# Burkholderia cenocepacia BCAM1443 (Exported protein)

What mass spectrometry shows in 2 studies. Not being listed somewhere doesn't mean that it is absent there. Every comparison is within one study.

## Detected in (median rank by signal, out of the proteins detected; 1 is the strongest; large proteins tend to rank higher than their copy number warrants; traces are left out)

cultured cells; no. 620 of 2200 (2 studies, 460 to 780)

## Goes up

Burkholderia cenocepacia K56-2 whole cells grown in LB | pglL complemented vs pglL deletion | 2.1x (n=5)

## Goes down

Burkholderia cenocepacia K56-2 whole cells grown in LB | pglL deletion vs wild type | 2.8x (n=5)
Burkholderia cenocepacia K56-2 whole cells grown in LB | OGC deletion vs wild type | 4.7x (n=5)
Burkholderia cenocepacia K56-2 whole cells grown in LB | pglL and OGC double deletion vs wild type | 2.8x (n=5)